# Protein abundance in human A498 kidney carcinoma cells [1-351 of 7390]

A498 is a human renal cell carcinoma line grown in culture. Here the cells were exposed for a day to DMSO or a range of tunicamycin doses, then briefly given EGF or left unstimulated, and all conditions are pooled. Tunicamycin blocks the first step of N-linked glycan assembly in the endoplasmic reticulum, so at higher doses newly made glycoproteins go unglycosylated and ER stress follows.

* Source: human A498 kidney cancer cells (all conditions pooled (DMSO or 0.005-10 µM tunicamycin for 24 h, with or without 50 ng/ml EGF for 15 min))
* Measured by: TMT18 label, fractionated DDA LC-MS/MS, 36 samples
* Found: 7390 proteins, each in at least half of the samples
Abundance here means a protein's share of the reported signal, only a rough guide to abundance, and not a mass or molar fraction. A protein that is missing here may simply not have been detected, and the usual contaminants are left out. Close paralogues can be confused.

| Rank | Gene | Share (%) | Seen in |
| --- | --- | --- | --- |
| 1 | VIM | 1.2 | 36/36 |
| 2 | ACTG1 | 0.93 | 36/36 |
| 3 | AHNAK | 0.91 | 36/36 |
| 4 | MYH9 | 0.91 | 36/36 |
| 5 | PLEC | 0.79 | 36/36 |
| 6 | FLNA | 0.73 | 36/36 |
| 7 | ALDOA | 0.46 | 36/36 |
| 8 | AKR1B10 | 0.43 | 36/36 |
| 9 | ACTN4 | 0.42 | 36/36 |
| 10 | SPTAN1 | 0.41 | 36/36 |
| 11 | FLNB | 0.4 | 36/36 |
| 12 | GAPDH | 0.4 | 36/36 |
| 13 | DYNC1H1 | 0.37 | 36/36 |
| 14 | PKM | 0.37 | 36/36 |
| 15 | SPTBN1 | 0.36 | 36/36 |
| 16 | TLN1 | 0.35 | 36/36 |
| 17 | ALDH1A1 | 0.33 | 36/36 |
| 18 | PRKDC | 0.33 | 36/36 |
| 19 | CALR | 0.33 | 36/36 |
| 20 | MSN | 0.31 | 36/36 |
| 21 | TUBB4B | 0.3 | 36/36 |
| 22 | HSP90AB1 | 0.3 | 36/36 |
| 23 | EEF2 | 0.3 | 36/36 |
| 24 | TPM1 | 0.29 | 36/36 |
| 25 | HSPA5 | 0.29 | 36/36 |
| 26 | FLNC | 0.29 | 36/36 |
| 27 | HSP90B1 | 0.29 | 36/36 |
| 28 | ANXA2/ANXA2P2 | 0.28 | 36/36 |
| 29 | ENO1 | 0.28 | 36/36 |
| 30 | TUBA1C | 0.27 | 36/36 |
| 31 | VCL | 0.26 | 36/36 |
| 32 | LMNA | 0.26 | 36/36 |
| 33 | P4HB | 0.26 | 36/36 |
| 34 | CLTC | 0.25 | 36/36 |
| 35 | HSPD1 | 0.24 | 36/36 |
| 36 | AKR1B1 | 0.24 | 36/36 |
| 37 | MAP1B | 0.24 | 36/36 |
| 38 | KRT8 | 0.23 | 36/36 |
| 39 | HSPB1 | 0.23 | 36/36 |
| 40 | ACTB | 0.23 | 36/36 |
| 41 | PDIA3 | 0.22 | 36/36 |
| 42 | TKT | 0.22 | 36/36 |
| 43 | HSPA8 | 0.21 | 36/36 |
| 44 | ACLY | 0.21 | 36/36 |
| 45 | LDHA | 0.2 | 36/36 |
| 46 | HNRNPA2B1 | 0.19 | 36/36 |
| 47 | PRDX1 | 0.19 | 36/36 |
| 48 | ANXA1 | 0.19 | 36/36 |
| 49 | VCP | 0.19 | 36/36 |
| 50 | YWHAE | 0.19 | 36/36 |
| 51 | RRBP1 | 0.19 | 36/36 |
| 52 | MACF1 | 0.18 | 36/36 |
| 53 | PGK1 | 0.18 | 36/36 |
| 54 | EEF1A1/EEF1A1P5 | 0.18 | 18/36 |
| 55 | MAP4 | 0.18 | 36/36 |
| 56 | IQGAP1 | 0.18 | 36/36 |
| 57 | MYOF | 0.17 | 36/36 |
| 58 | PDIA4 | 0.17 | 36/36 |
| 59 | RNF213 | 0.16 | 36/36 |
| 60 | FASN | 0.16 | 36/36 |
| 61 | HNRNPM | 0.16 | 36/36 |
| 62 | CALD1 | 0.16 | 36/36 |
| 63 | UGDH | 0.16 | 36/36 |
| 64 | KRT18 | 0.15 | 36/36 |
| 65 | TAGLN2 | 0.15 | 36/36 |
| 66 | GOLGB1 | 0.15 | 36/36 |
| 67 | EPRS1 | 0.15 | 36/36 |
| 68 | PPIA | 0.15 | 36/36 |
| 69 | ANXA4 | 0.15 | 36/36 |
| 70 | AKR1C3 | 0.14 | 36/36 |
| 71 | PFN1 | 0.14 | 36/36 |
| 72 | DPYSL3 | 0.14 | 36/36 |
| 73 | NCL | 0.14 | 36/36 |
| 74 | HSPA9 | 0.14 | 36/36 |
| 75 | ANXA5 | 0.14 | 36/36 |
| 76 | EIF3A | 0.14 | 36/36 |
| 77 | RANBP2 | 0.14 | 36/36 |
| 78 | TPI1 | 0.14 | 36/36 |
| 79 | EIF4A1 | 0.14 | 36/36 |
| 80 | GPI | 0.13 | 36/36 |
| 81 | TPM3 | 0.13 | 36/36 |
| 82 | NAMPT | 0.13 | 36/36 |
| 83 | HSPA4 | 0.13 | 36/36 |
| 84 | HSP90AA1 | 0.13 | 36/36 |
| 85 | PFKP | 0.13 | 36/36 |
| 86 | G6PD | 0.13 | 36/36 |
| 87 | EEA1 | 0.12 | 36/36 |
| 88 | NDRG1 | 0.12 | 36/36 |
| 89 | TPR | 0.12 | 36/36 |
| 90 | H2BC4/H2BC12/H2BC14/… | 0.12 | 36/36 |
| 91 | NPM1 | 0.12 | 36/36 |
| 92 | CANX | 0.12 | 36/36 |
| 93 | TALDO1 | 0.12 | 36/36 |
| 94 | EIF4G1 | 0.12 | 36/36 |
| 95 | CKAP4 | 0.12 | 36/36 |
| 96 | SNRNP200 | 0.12 | 36/36 |
| 97 | SERPINH1 | 0.12 | 36/36 |
| 98 | NME2 | 0.12 | 36/36 |
| 99 | LGALS1 | 0.12 | 36/36 |
| 100 | CTSD | 0.12 | 36/36 |
| 101 | HNRNPA1/HNRNPA1L3/HNRNPA1L2 | 0.12 | 36/36 |
| 102 | LRPPRC | 0.12 | 36/36 |
| 103 | AARS1 | 0.11 | 36/36 |
| 104 | DNM1 | 0.11 | 36/36 |
| 105 | SND1 | 0.11 | 36/36 |
| 106 | STIP1 | 0.11 | 36/36 |
| 107 | GCN1 | 0.11 | 36/36 |
| 108 | ANXA6 | 0.11 | 36/36 |
| 109 | HSPA1A/HSPA1B | 0.11 | 36/36 |
| 110 | PYGB | 0.11 | 36/36 |
| 111 | CFL1 | 0.11 | 36/36 |
| 112 | HNRNPU | 0.11 | 36/36 |
| 113 | PLS3 | 0.11 | 36/36 |
| 114 | ASPH | 0.11 | 36/36 |
| 115 | CAP1 | 0.11 | 36/36 |
| 116 | ACTN1 | 0.11 | 36/36 |
| 117 | TGM2 | 0.11 | 36/36 |
| 118 | H4C1 | 0.1 | 36/36 |
| 119 | UBA1 | 0.1 | 36/36 |
| 120 | TXNRD1 | 0.1 | 36/36 |
| 121 | PGD | 0.1 | 36/36 |
| 122 | CCT5 | 0.1 | 36/36 |
| 123 | EIF5A/EIF5AL1 | 0.1 | 36/36 |
| 124 | IARS1 | 0.1 | 36/36 |
| 125 | EEF1A1P5/EEF1A1 | 0.1 | 18/36 |
| 126 | LMNB1 | 0.099 | 36/36 |
| 127 | YWHAQ | 0.099 | 36/36 |
| 128 | YWHAZ | 0.098 | 36/36 |
| 129 | CCT8 | 0.097 | 36/36 |
| 130 | ACADVL | 0.097 | 36/36 |
| 131 | MDH2 | 0.096 | 36/36 |
| 132 | WDR1 | 0.096 | 36/36 |
| 133 | HDLBP | 0.096 | 36/36 |
| 134 | HNRNPK | 0.095 | 36/36 |
| 135 | ILF3 | 0.095 | 36/36 |
| 136 | AHNAK2 | 0.094 | 36/36 |
| 137 | ACTC1/ACTA1/ACTA2/… | 0.094 | 36/36 |
| 138 | HYOU1 | 0.094 | 36/36 |
| 139 | UBA6 | 0.093 | 36/36 |
| 140 | AKR1C1 | 0.093 | 36/36 |
| 141 | PRPF8 | 0.093 | 36/36 |
| 142 | NHERF1 | 0.093 | 36/36 |
| 143 | GANAB | 0.092 | 36/36 |
| 144 | COPA | 0.092 | 36/36 |
| 145 | HSPH1 | 0.091 | 36/36 |
| 146 | GARS1 | 0.09 | 36/36 |
| 147 | FSCN1 | 0.09 | 36/36 |
| 148 | UBR4 | 0.09 | 36/36 |
| 149 | XRCC5 | 0.09 | 36/36 |
| 150 | XRCC6 | 0.09 | 36/36 |
| 151 | DHX9 | 0.09 | 36/36 |
| 152 | VDAC1 | 0.09 | 36/36 |
| 153 | YWHAG | 0.089 | 36/36 |
| 154 | SEPTIN9 | 0.089 | 36/36 |
| 155 | PRDX6 | 0.088 | 36/36 |
| 156 | PHGDH | 0.087 | 36/36 |
| 157 | EEF1G | 0.087 | 36/36 |
| 158 | NPEPPS | 0.087 | 36/36 |
| 159 | ATP1A1 | 0.087 | 36/36 |
| 160 | IGF2R | 0.086 | 36/36 |
| 161 | MYO1C | 0.086 | 36/36 |
| 162 | RPL3 | 0.085 | 36/36 |
| 163 | ATP5F1A | 0.085 | 36/36 |
| 164 | MVP | 0.085 | 36/36 |
| 165 | NONO | 0.084 | 36/36 |
| 166 | GDI2 | 0.083 | 36/36 |
| 167 | COPB1 | 0.082 | 36/36 |
| 168 | EPHX1 | 0.082 | 36/36 |
| 169 | IMMT | 0.082 | 36/36 |
| 170 | RARS1 | 0.082 | 36/36 |
| 171 | DDX17 | 0.082 | 36/36 |
| 172 | CCT4 | 0.082 | 36/36 |
| 173 | KTN1 | 0.082 | 36/36 |
| 174 | IDH2 | 0.081 | 36/36 |
| 175 | TXN | 0.081 | 36/36 |
| 176 | SFPQ | 0.081 | 36/36 |
| 177 | TRIM28 | 0.081 | 36/36 |
| 178 | SEC31A | 0.08 | 36/36 |
| 179 | CALU | 0.079 | 36/36 |
| 180 | HNRNPA0 | 0.079 | 36/36 |
| 181 | HNRNPL | 0.079 | 36/36 |
| 182 | PLOD2 | 0.079 | 36/36 |
| 183 | NQO1 | 0.078 | 36/36 |
| 184 | LRP1 | 0.078 | 36/36 |
| 185 | SYNCRIP | 0.078 | 36/36 |
| 186 | RPS3 | 0.077 | 36/36 |
| 187 | HSPE1 | 0.077 | 36/36 |
| 188 | RPL4 | 0.077 | 36/36 |
| 189 | COPB2 | 0.076 | 36/36 |
| 190 | PA2G4 | 0.076 | 36/36 |
| 191 | RPS4X/RPS4Y2 | 0.075 | 36/36 |
| 192 | PABPC1/PABPC3 | 0.075 | 36/36 |
| 193 | H3C1/H3C15/H3-4 | 0.075 | 18/36 |
| 194 | CCT2 | 0.075 | 36/36 |
| 195 | CCT3 | 0.075 | 36/36 |
| 196 | PYGL | 0.075 | 36/36 |
| 197 | RPL6 | 0.074 | 36/36 |
| 198 | AP2B1 | 0.074 | 36/36 |
| 199 | CLIP1 | 0.074 | 36/36 |
| 200 | TARS1 | 0.074 | 36/36 |
| 201 | HADHA | 0.073 | 36/36 |
| 202 | RCN1 | 0.073 | 36/36 |
| 203 | MYL6 | 0.073 | 36/36 |
| 204 | AHCY | 0.073 | 36/36 |
| 205 | PDIA6 | 0.072 | 36/36 |
| 206 | LDHB | 0.072 | 36/36 |
| 207 | GFPT1 | 0.072 | 36/36 |
| 208 | ADAR | 0.072 | 36/36 |
| 209 | ST13/ST13P5/ST13P4 | 0.072 | 36/36 |
| 210 | RPL5 | 0.072 | 36/36 |
| 211 | DARS1 | 0.071 | 36/36 |
| 212 | MTHFD1 | 0.071 | 36/36 |
| 213 | CKAP5 | 0.071 | 36/36 |
| 214 | TUFM | 0.071 | 36/36 |
| 215 | DST | 0.071 | 36/36 |
| 216 | UGGT1 | 0.071 | 36/36 |
| 217 | KARS1 | 0.07 | 36/36 |
| 218 | GART | 0.07 | 36/36 |
| 219 | KPNB1 | 0.07 | 36/36 |
| 220 | PSMD2 | 0.069 | 36/36 |
| 221 | DDB1 | 0.069 | 36/36 |
| 222 | ATP2A2 | 0.069 | 36/36 |
| 223 | CAD | 0.069 | 36/36 |
| 224 | HNRNPC | 0.069 | 36/36 |
| 225 | AP2A1 | 0.069 | 36/36 |
| 226 | CAND1 | 0.068 | 36/36 |
| 227 | USO1 | 0.068 | 36/36 |
| 228 | PARP1 | 0.067 | 36/36 |
| 229 | PDCD6IP | 0.067 | 36/36 |
| 230 | MYL12A/MYL12B | 0.067 | 36/36 |
| 231 | RBMX | 0.067 | 36/36 |
| 232 | RPL10A | 0.067 | 36/36 |
| 233 | RPS3A | 0.066 | 36/36 |
| 234 | IPO5 | 0.066 | 36/36 |
| 235 | SDHA | 0.066 | 36/36 |
| 236 | RPN1 | 0.066 | 36/36 |
| 237 | CSE1L | 0.066 | 36/36 |
| 238 | KIF5B | 0.066 | 36/36 |
| 239 | MATR3 | 0.065 | 36/36 |
| 240 | PSAP | 0.065 | 36/36 |
| 241 | ITGAV | 0.065 | 36/36 |
| 242 | SLC3A2 | 0.065 | 36/36 |
| 243 | HNRNPD | 0.065 | 36/36 |
| 244 | EHD2 | 0.064 | 36/36 |
| 245 | PGAM1 | 0.064 | 36/36 |
| 246 | RPS2 | 0.064 | 36/36 |
| 247 | YARS1 | 0.064 | 36/36 |
| 248 | CNN3 | 0.064 | 36/36 |
| 249 | LARS1 | 0.064 | 36/36 |
| 250 | DDX3X/DDX3Y | 0.063 | 36/36 |
| 251 | H2AC14/H2AC12/H2AJ/… | 0.063 | 36/36 |
| 252 | SF3B2 | 0.063 | 36/36 |
| 253 | SOD1 | 0.063 | 36/36 |
| 254 | LMNB2 | 0.063 | 36/36 |
| 255 | EIF5B | 0.063 | 36/36 |
| 256 | CORO1C | 0.063 | 36/36 |
| 257 | EIF4B | 0.062 | 36/36 |
| 258 | CTNNA1 | 0.062 | 36/36 |
| 259 | VARS1 | 0.062 | 36/36 |
| 260 | TPM4 | 0.062 | 36/36 |
| 261 | PTBP1 | 0.061 | 36/36 |
| 262 | EFTUD2 | 0.061 | 36/36 |
| 263 | ATP5F1B | 0.061 | 36/36 |
| 264 | HK1 | 0.061 | 36/36 |
| 265 | RAB1A | 0.061 | 36/36 |
| 266 | LRRC59 | 0.061 | 36/36 |
| 267 | NASP | 0.061 | 36/36 |
| 268 | PDLIM5 | 0.061 | 36/36 |
| 269 | KHSRP | 0.06 | 36/36 |
| 270 | RACK1 | 0.06 | 36/36 |
| 271 | RPL7 | 0.06 | 36/36 |
| 272 | GLS | 0.06 | 36/36 |
| 273 | PSMD1 | 0.06 | 36/36 |
| 274 | RPS8 | 0.06 | 36/36 |
| 275 | TCP1 | 0.06 | 36/36 |
| 276 | IDH1 | 0.06 | 36/36 |
| 277 | ACO2 | 0.06 | 36/36 |
| 278 | HUWE1 | 0.06 | 36/36 |
| 279 | ECPAS | 0.06 | 36/36 |
| 280 | EEF1B2 | 0.059 | 36/36 |
| 281 | SF3B3 | 0.059 | 36/36 |
| 282 | CAT | 0.058 | 36/36 |
| 283 | FKBP4 | 0.058 | 36/36 |
| 284 | GTF2I | 0.057 | 36/36 |
| 285 | CAPN2 | 0.057 | 36/36 |
| 286 | RPL31 | 0.057 | 36/36 |
| 287 | PCBP1 | 0.057 | 36/36 |
| 288 | PSME1 | 0.057 | 36/36 |
| 289 | EIF3C/EIF3CL | 0.057 | 36/36 |
| 290 | EPB41L2 | 0.057 | 36/36 |
| 291 | CCT7 | 0.057 | 36/36 |
| 292 | CNDP2 | 0.057 | 36/36 |
| 293 | SMC1A | 0.056 | 36/36 |
| 294 | S100A6 | 0.056 | 36/36 |
| 295 | ITGB1 | 0.056 | 36/36 |
| 296 | PLIN3 | 0.056 | 36/36 |
| 297 | DSTN | 0.056 | 36/36 |
| 298 | COPG1 | 0.056 | 36/36 |
| 299 | ADH5 | 0.056 | 36/36 |
| 300 | CAST | 0.056 | 36/36 |
| 301 | HMGB1/HMGB1P1 | 0.056 | 36/36 |
| 302 | CTTN | 0.056 | 36/36 |
| 303 | PLOD3 | 0.055 | 36/36 |
| 304 | TP53BP1 | 0.055 | 36/36 |
| 305 | TPT1 | 0.055 | 36/36 |
| 306 | ANXA3 | 0.055 | 36/36 |
| 307 | RPLP0/RPLP0P6 | 0.055 | 36/36 |
| 308 | PDLIM1 | 0.055 | 36/36 |
| 309 | RPS18 | 0.055 | 36/36 |
| 310 | RAI14 | 0.055 | 36/36 |
| 311 | IARS2 | 0.055 | 36/36 |
| 312 | RECQL | 0.055 | 36/36 |
| 313 | SPAG9 | 0.055 | 36/36 |
| 314 | GOLGA3 | 0.054 | 36/36 |
| 315 | PPP2R1A | 0.054 | 36/36 |
| 316 | UTRN | 0.054 | 36/36 |
| 317 | PHB2 | 0.054 | 36/36 |
| 318 | DDX1 | 0.054 | 36/36 |
| 319 | SF3B1 | 0.054 | 36/36 |
| 320 | TUBB | 0.054 | 36/36 |
| 321 | SOD2 | 0.054 | 36/36 |
| 322 | USP5 | 0.054 | 36/36 |
| 323 | PSAT1 | 0.054 | 36/36 |
| 324 | PLAA | 0.054 | 36/36 |
| 325 | PPIB | 0.054 | 36/36 |
| 326 | DCTN1 | 0.053 | 36/36 |
| 327 | FAM120A | 0.053 | 36/36 |
| 328 | DNM2 | 0.053 | 36/36 |
| 329 | EIF3B | 0.053 | 36/36 |
| 330 | RPL12 | 0.053 | 36/36 |
| 331 | TNKS1BP1 | 0.053 | 36/36 |
| 332 | RNPEP | 0.053 | 36/36 |
| 333 | GSR | 0.052 | 36/36 |
| 334 | SERBP1 | 0.052 | 36/36 |
| 335 | PRRC2C | 0.052 | 36/36 |
| 336 | IGF2BP3 | 0.052 | 36/36 |
| 337 | FH | 0.052 | 36/36 |
| 338 | CCT6A | 0.052 | 36/36 |
| 339 | DDX5 | 0.052 | 36/36 |
| 340 | PALLD | 0.052 | 36/36 |
| 341 | NUP93 | 0.051 | 36/36 |
| 342 | EIF4G2 | 0.051 | 36/36 |
| 343 | SEPTIN2 | 0.051 | 36/36 |
| 344 | ACO1 | 0.051 | 36/36 |
| 345 | XPO1 | 0.051 | 36/36 |
| 346 | CAPG | 0.05 | 36/36 |
| 347 | HNRNPH1 | 0.05 | 36/36 |
| 348 | RPL15 | 0.05 | 36/36 |
| 349 | PYCR1 | 0.05 | 36/36 |
| 350 | UGP2 | 0.05 | 36/36 |
| 351 | SFN | 0.05 | 36/36 |

Cytoskeletal and adhesion proteins lead the list, with vimentin first, alongside filamins, spectrins, plectin, talin and non-muscle myosin, which fits the mesenchymal-like character of these cells. The ER chaperones BiP (HSPA5), endoplasmin, calreticulin and protein disulfide-isomerases are also high. Because the samples include tunicamycin-treated cells, some of this may reflect ER stress. The aldo-keto reductases AKR1B10 and AKR1B1 and ALDH1A1 are unusually prominent among the metabolic enzymes.